# Translation initiation factor IF-3 (infC) in Proteus mirabilis

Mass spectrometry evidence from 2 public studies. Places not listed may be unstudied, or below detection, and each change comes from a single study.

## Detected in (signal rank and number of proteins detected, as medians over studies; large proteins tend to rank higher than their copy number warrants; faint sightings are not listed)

• biofilm (Proteus mirabilis with Escherichia coli): no. 210 of 5300 (1 study)
• biofilm (Proteus mirabilis with Escherichia coli with Enterococcus faecalis): no. 240 of 5700 (1 study)
• cultured cells: no. 140 of 1700 (1 study)
• biofilm (Proteus mirabilis with Enterococcus faecalis): no. 270 of 5000 (1 study)